# Gallus gallus N-alpha-acetyltransferase 10, partial (XP_040513173.1)

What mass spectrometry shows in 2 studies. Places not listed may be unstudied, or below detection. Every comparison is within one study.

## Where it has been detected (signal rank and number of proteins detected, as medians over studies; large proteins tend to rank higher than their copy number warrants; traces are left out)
egg tooth; #380 of 1400 (1 study)
upper beak epithelium; #410 of 1500 (1 study)
DF-1 cells (Gallus gallus with Infectious bursal disease virus); #810 of 2900 (1 study)
DF-1 cells; #870 of 2800 (1 study)